**Ahsa1 (Activator of 90 kDa heat shock protein ATPase homolog 1) in Mus musculus (entries 1 to 217 of 435)**

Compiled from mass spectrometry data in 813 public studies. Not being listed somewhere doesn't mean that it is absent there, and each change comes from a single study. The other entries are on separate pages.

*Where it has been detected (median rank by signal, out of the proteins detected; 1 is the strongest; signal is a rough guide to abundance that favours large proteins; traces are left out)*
- preCFU-E bone marrow progenitors  #96 of 4400 (1 study)
- Hoxb8 progenitor cells  #120 of 4800 (1 study)
- preMegE bone marrow progenitors  #120 of 4200 (1 study)
- N9 microglia  #180 of 6300 (1 study)
- oocytes and preimplantation embryos  #130 of 2600 (1 study)
- CLU177 cells  #160 of 4100 (1 study)
- lung adenocarcinoma cells  #220 of 5500 (1 study)
- Hoxb8-derived neutrophils  #220 of 3900 (1 study)
- late 2-cell embryo  #280 of 5200 (2 studies, 250 to 310)
- pancreatic cancer organoids  #290 of 5100 (1 study)
- MII oocytes  #250 of 3800 (4 studies, 170 to 310)
- late 1-cell embryo  #300 of 5200 (2 studies, 260 to 340)
- NSC-34 cells  #350 of 6300 (1 study)
- pluripotent stem cells  #370 of 7000 (1 study)
- BMA3.1A7 cells  #330 of 5500 (1 study)
- MutuDC cells  #370 of 6400 (1 study)
- germinal vesicle oocytes  #290 of 3800 (2 studies, 230 to 350)
- 2-cell embryo  #200 of 1800 (2 studies, 200 to 210)
- lens fiber cells  #230 of 2300 (1 study)
- E0771 cells  #380 of 6000 (1 study)
- C2C12 myoblasts  #210 of 1700 (1 study)
- J774A.1 cells  #290 of 3200 (2 studies, 230 to 350)
- 1-cell embryo  #240 of 2000 (2 studies, 220 to 250)
- BV-2 cells  #420 of 6000 (5 studies, 150 to 760)
- metaphase II oocytes  #220 of 1600 (1 study)
- IMG microglial cells  #480 of 7700 (2 studies, 460 to 500)
- iKras PDAC cells  #400 of 5100 (1 study)
- B16 cells  #420 of 5600 (1 study)
- blood progenitor cells  #520 of 8300 (1 study)
- full-grown oocytes  #320 of 3200 (2 studies, 270 to 370)
- embryo  #420 of 5400 (2 studies, 330 to 510)
- cardiac outflow tract  #450 of 6200 (1 study)
- lymph node T cells  #490 of 7000 (1 study)
- peripheral nerve  #320 of 2900 (1 study)
- somites  #520 of 7500 (1 study)
- activated CD4+ T cells  #400 of 4600 (2 studies, 400 to 410)
- LLC cells  #450 of 5500 (1 study)
- NCU10K cells  #360 of 3600 (1 study)
- ML-1 cells  #510 of 7000 (1 study)
- LM3 cells  #470 of 5800 (1 study)
- anterior presomitic mesoderm  #540 of 7500 (1 study)
- gastruloids  #440 of 5000 (1 study)
- embryonic stem cells  #440 of 4900 (26 studies, middle half 350 to 560)
- B16-F10 cells  #540 of 7400 (1 study)
- 4-cell embryo  #260 of 1700 (4 studies, 220 to 300)
- 8-cell embryo  #280 of 1900 (4 studies, 260 to 400)
- thymus  #570 of 7800 (3 studies, 370 to 660)
- lineage-negative bone marrow cells  #410 of 4000 (1 study)
- small cell lung cancer cells  #500 of 5700 (1 study)
- posterior presomitic mesoderm  #570 of 7400 (1 study)
- spinal cord neural stem cells  #490 of 5400 (1 study)
- neural stem cells  #420 of 4000 (3 studies, 340 to 940)
- C2C12 cells  #520 of 6100 (2 studies, 400 to 640)
- activated B cells  #590 of 7800 (2 studies, 400 to 790)
- Pfa1 cells  #430 of 4100 (1 study)
- Ba/F3 cells  #470 of 4900 (3 studies, 420 to 610)
- Th17 cells  #460 of 4600 (2 studies, 430 to 490)
- Pfa1 embryonic fibroblasts  #300 of 1900 (1 study)
- hippocampal CA pyramidal cell layer  #420 of 3800 (1 study)
- head  #530 of 5800 (1 study)
- oocytes  #320 of 2000 (8 studies, middle half 270 to 420)
- activated splenocytes  #500 of 5000 (1 study)
- forearm bone  #570 of 6400 (1 study)
- cortical astrocytes  #580 of 6500 (1 study)
- retinal progenitor cells  #500 of 4700 (1 study)
- pancreatic epithelial cells  #530 of 5400 (1 study)
- femur  #450 of 3700 (2 studies, 300 to 590)
- hematopoietic progenitor cells  #600 of 6600 (1 study)
- Hoxb8-FL cells  #380 of 2600 (1 study)
- LSK hematopoietic stem and progenitor cells  #290 of 1500 (1 study)
- ovary  #630 of 6900 (2 studies, 540 to 710)
- CGR8 cells  #600 of 6000 (1 study)
- AML cells  #580 of 5600 (1 study)
- bone marrow-derived macrophages  #460 of 3600 (13 studies, middle half 380 to 780)
- naive CD8+ T cells  #540 of 4700 (2 studies, 530 to 550)
- pelvis  #620 of 6100 (1 study)
- immortalized macrophages  #470 of 3400 (2 studies, 360 to 580)
- morula  #400 of 2400 (4 studies, 290 to 440)
- dentate gyrus granule cell layer  #500 of 3700 (1 study)
- cytotoxic T cells  #660 of 6600 (5 studies, 590 to 890)
- macrophages  #600 of 5500 (2 studies, 520 to 690)
- fetal liver HSPCs  #500 of 3800 (1 study)
- blastocyst  #530 of 4200 (5 studies, 380 to 710)
- embryonic cerebral cortex  #650 of 6200 (2 studies, 580 to 710)
- CD8+ T cells  #670 of 6500 (15 studies, middle half 540 to 850)
- cancer-associated fibroblasts  #620 of 5500 (1 study)
- spermatocytes  #700 of 7000 (1 study)
- T cells  #600 of 5100 (4 studies, 520 to 750)
- Neuro-2a cells  #610 of 5200 (4 studies, 340 to 960)
- CD4+ T cells  #670 of 6100 (9 studies, middle half 630 to 720)
- embryo head  #750 of 7400 (1 study)
- MEF cells  #630 of 5100 (1 study)
- neural progenitor cells  #600 of 4600 (2 studies, 460 to 740)
- leukemia stem cells  #700 of 6100 (2 studies, 660 to 730)
- round spermatids  #700 of 6100 (2 studies, 600 to 800)
- RAW264.7 cells  #550 of 3800 (6 studies, 450 to 700)
- spinal cord macrophages  #830 of 8400 (1 study)
- primary neurons  #650 of 5000 (2 studies, 500 to 800)
- spleen  #730 of 6300 (12 studies, middle half 610 to 940)
- calvaria  #620 of 4600 (1 study)
- bone marrow inflammatory monocytes  #760 of 6700 (1 study)
- sciatic nerve  #690 of 5500 (6 studies, 260 to 950)
- reticulocytes  #420 of 2000 (1 study)
- skin fibroblasts  #690 of 5400 (1 study)
- forebrain excitatory neurons  #640 of 4700 (1 study)
- NIH-3T3 cells  #640 of 4600 (8 studies, middle half 440 to 720)
- neocortex  #700 of 5100 (1 study)
- spleen T cells  #560 of 3300 (1 study)
- Hoxb8-derived macrophages  #700 of 5100 (2 studies, 670 to 730)
- dorsal root ganglion  #870 of 7900 (3 studies, 660 to 1300)
- spinal cord  #560 of 3300 (5 studies, 480 to 710)
- pre-B cells  #540 of 3000 (2 studies, 420 to 660)
- muscle stem cells  #770 of 5900 (2 studies, 490 to 1100)
- corpus callosum  #720 of 5100 (2 studies, 700 to 740)
- osteoclasts  #600 of 3400 (1 study)
- hippocampal graft (Homo sapiens with Mus musculus)  #890 of 7600 (1 study)
- mini-oocytes  #790 of 6000 (1 study)
- bEnd.3 cells  #750 of 5300 (2 studies, 620 to 880)
- glomeruli  #1000 of 9700 (1 study)
- γδT17 cells  #800 of 6100 (1 study)
- Hepa 1-6 cells  #800 of 6100 (2 studies, 790 to 820)
- tenocytes  #820 of 6200 (1 study)
- lens  #580 of 3100 (2 studies, 500 to 660)
- spermatogonia  #810 of 5900 (2 studies, 650 to 970)
- natural killer cells  #710 of 4600 (2 studies, 530 to 890)
- activated T cells  #500 of 2300 (1 study)
- frontal cortex  #700 of 4200 (3 studies, 660 to 810)
- mammary tumor cells  #560 of 2800 (2 studies, 470 to 660)
- thalamus  #770 of 5200 (2 studies, 620 to 910)
- brainstem  #760 of 5000 (2 studies, 720 to 790)
- cortical neurons  #780 of 5200 (8 studies, middle half 650 to 1000)
- bone marrow pro/pre-B cells  #700 of 4200 (1 study)
- cortical neurons (Mus musculus with West Nile virus)  #760 of 4800 (1 study)
- midbrain  #780 of 5100 (1 study)
- fibroblasts  #880 of 6400 (2 studies, 840 to 920)
- spleen B cells  #850 of 5900 (2 studies, 790 to 910)
- naive CD4+ T cells  #650 of 3500 (4 studies, 380 to 930)
- small intestine  #870 of 6000 (2 studies, 600 to 1100)
- MH22a cells  #890 of 6300 (1 study)
- inhibitory forebrain neurons  #690 of 3800 (1 study)
- pericytes  #800 of 5000 (1 study)
- bone marrow monocytes  #720 of 4100 (1 study)
- lung fibroblasts  #950 of 7100 (1 study)
- hepatocytes  #720 of 3900 (5 studies, 550 to 3500)
- hypothalamus  #720 of 3900 (9 studies, middle half 670 to 780)
- preosteoclasts  #860 of 5600 (1 study)
- lung neutrophils  #730 of 4000 (2 studies, 590 to 870)
- cerebellum  #690 of 3500 (12 studies, middle half 590 to 810)
- embryonic fibroblasts  #810 of 4800 (26 studies, middle half 550 to 1000)
- jejunum  #860 of 5400 (3 studies, 830 to 1200)
- RAW264.7 cells (Mus musculus with Streptococcus suis)  #620 of 2800 (1 study)
- hippocampus  #760 of 4100 (46 studies, middle half 670 to 920)
- brain  #790 of 4400 (46 studies, middle half 630 to 950)
- immortalized bone marrow-derived macrophages  #790 of 4400 (5 studies, 320 to 1500)
- cultured hippocampal neurons  #790 of 4400 (1 study)
- left atrium  #860 of 5300 (2 studies, 780 to 940)
- lung tumor  #840 of 5000 (2 studies, 710 to 980)
- striatum  #860 of 5100 (9 studies, middle half 780 to 940)
- large intestine  #1000 of 7300 (1 study)
- adipose tissue  #980 of 6500 (1 study)
- MPC3 cells  #620 of 2500 (1 study)
- cortico-hippocampal neurons  #750 of 3800 (1 study)
- Th2 cells  #1000 of 7200 (2 studies, 1000 to 1100)
- CT26 cells  #560 of 2100 (1 study)
- alveolar type 2 cells  #760 of 3700 (1 study)
- Y1 cells  #720 of 3400 (1 study)
- intestinal organoids  #840 of 4600 (3 studies, 500 to 1100)
- B cells  #980 of 6000 (3 studies, 860 to 1200)
- pancreatic cancer cells  #1100 of 7100 (1 study)
- prefrontal cortex  #980 of 5600 (4 studies, 630 to 1300)
- AML12 cells  #840 of 4100 (3 studies, 640 to 920)
- cortex  #770 of 3400 (4 studies, 660 to 1200)
- quadriceps muscle  #740 of 3100 (3 studies, 680 to 880)
- mIMCD-3 cells  #950 of 5100 (2 studies, 890 to 1000)
- bone marrow  #890 of 4400 (4 studies, 460 to 1000)
- hippocampal neurons  #1100 of 7300 (2 studies, 580 to 1700)
- blood myeloid cells  #1000 of 6000 (1 study)
- J774A.1 cells (Mus musculus with Mycobacterium smegmatis)  #280 of 430 (1 study)
- right atrium  #1000 of 5500 (2 studies, 960 to 1100)
- mixed forebrain culture  #790 of 3300 (1 study)
- reprogrammed hepatocytes  #850 of 3800 (1 study)
- cultured microglia  #1200 of 7000 (1 study)
- muscle  #820 of 3500 (2 studies, 600 to 1000)
- pancreas  #1200 of 7000 (3 studies, 900 to 1300)
- peritoneal macrophages  #1100 of 6800 (1 study)
- forebrain  #950 of 4700 (2 studies, 920 to 980)
- hematopoietic stem cells  #540 of 1500 (3 studies, 540 to 820)
- tail tendon  #680 of 2300 (1 study)
- mast cells  #1100 of 6600 (1 study)
- bone marrow neutrophils  #900 of 4000 (3 studies, 880 to 1600)
- hepatoma cells  #1300 of 8600 (1 study)
- C2C12 myotubes  #860 of 3700 (4 studies, 490 to 1700)
- diaphragm  #1100 of 6100 (1 study)
- olfactory bulb  #860 of 3600 (3 studies, 460 to 1400)
- T-cell blasts  #920 of 4100 (1 study)
- gastric epithelial cells  #950 of 4400 (1 study)
- synovial fluid  #640 of 2000 (1 study)
- subcutaneous white adipose tissue  #1100 of 6100 (3 studies, 1100 to 1300)
- back skin  #870 of 3600 (1 study)
- neuroblastoma tumor  #1300 of 8200 (2 studies, 380 to 2300)
- nucleus pulposus  #950 of 4300 (1 study)
- gonadal adipose tissue  #1200 of 6400 (1 study)
- 3T3-L1 adipocytes  #800 of 3000 (1 study)
- ventral tegmental area  #840 of 3200 (1 study)
- testis  #1100 of 5200 (9 studies, middle half 810 to 1200)
- stomach  #1300 of 7700 (3 studies, 970 to 2400)
- heart left ventricle  #890 of 3500 (6 studies, 430 to 1600)
- cerebral cortex  #1000 of 4500 (15 studies, middle half 820 to 1200)
- kidney glomerulus  #1400 of 8800 (1 study)
- liver  #1000 of 4800 (90 studies, middle half 870 to 1200)
- brown adipose tissue  #1000 of 4500 (10 studies, middle half 930 to 1100)
- calvarial osteoblasts  #1100 of 4800 (1 study)
- thoracic aorta  #1400 of 7900 (1 study)
- MIN6 cells  #1200 of 5600 (2 studies, 860 to 1500)
- microglia  #1100 of 5200 (9 studies, middle half 1000 to 1400)
- cecum  #1000 of 4200 (1 study)
- kidney tubules  #1200 of 6100 (2 studies, 1200 to 1300)